## ND-ASHI (NADH dehydrogenase [ubiquinone] 1 beta subcomplex subunit 8, mitochondrial) in Drosophila melanogaster [Q9W3X7]

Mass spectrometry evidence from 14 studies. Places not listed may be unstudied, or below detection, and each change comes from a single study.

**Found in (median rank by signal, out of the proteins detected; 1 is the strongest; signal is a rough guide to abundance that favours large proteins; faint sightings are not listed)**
- flight muscle  no. 150 of 2200 (1 study)
- whole body  no. 290 of 4300 (2 studies, 250 to 330)
- prepupa  no. 420 of 6900 (1 study)
- head  no. 520 of 5300 (3 studies, 510 to 820)
- larva  no. 840 of 5100 (2 studies, 640 to 1000)
- midgut  no. 650 of 1900 (2 studies, 540 to 750)
- testis  no. 1400 of 5700 (1 study)

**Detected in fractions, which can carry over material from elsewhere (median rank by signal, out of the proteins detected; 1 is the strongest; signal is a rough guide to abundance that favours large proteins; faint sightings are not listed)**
- brain, mitochondria  no. 490 of 2000 (1 study)
- embryo, nucleus  no. 1000 of 3600 (1 study)
- Kc167 cells, nucleus  no. 1000 of 3600 (1 study)

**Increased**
- dissected guts of adult female Drosophila melanogaster | P. entomophila infection (16 h) vs uninfected | 2.4-fold (n=5)

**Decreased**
- fat body of third instar Drosophila melanogaster larvae | POLγ exonuclease-deficient mtDNA mutator vs tamas wild-type control | 1.8-fold (n=4)
- whole third instar Drosophila melanogaster larvae | POLγ exonuclease-deficient mtDNA mutator vs tamas wild-type control | 2.8-fold (n=4)
- Drosophila melanogaster prepupae | Lsp2 knockdown vs control | 1.7-fold (n=6)